**Ovis aries JEQ12_002868 – Importin subunit beta-1**

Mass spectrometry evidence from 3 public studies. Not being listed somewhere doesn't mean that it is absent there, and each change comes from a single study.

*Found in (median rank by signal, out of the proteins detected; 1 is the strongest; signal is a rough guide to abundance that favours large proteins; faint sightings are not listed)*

  lymphatic muscle cells; #170 of 770 (1 study)
  liver; #980 of 4800 (1 study)

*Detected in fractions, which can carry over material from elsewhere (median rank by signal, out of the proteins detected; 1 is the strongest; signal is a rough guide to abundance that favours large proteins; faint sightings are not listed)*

  amniotic epithelial cells, culture medium; #380 of 2400 (1 study)